**I79_014394 Myelin protein P0, Cricetulus griseus**

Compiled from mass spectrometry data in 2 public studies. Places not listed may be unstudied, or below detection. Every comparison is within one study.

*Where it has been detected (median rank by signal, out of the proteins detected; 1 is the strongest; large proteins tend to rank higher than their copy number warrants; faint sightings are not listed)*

* CHO-K1GS cells	#1600 of 4700 (1 study)
* CHO-K1 cells	#1700 of 4400 (1 study)

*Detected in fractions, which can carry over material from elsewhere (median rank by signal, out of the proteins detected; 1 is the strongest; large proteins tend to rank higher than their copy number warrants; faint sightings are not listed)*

* CHO cells, subcellular fractions pooled	#640 of 4600 (1 study)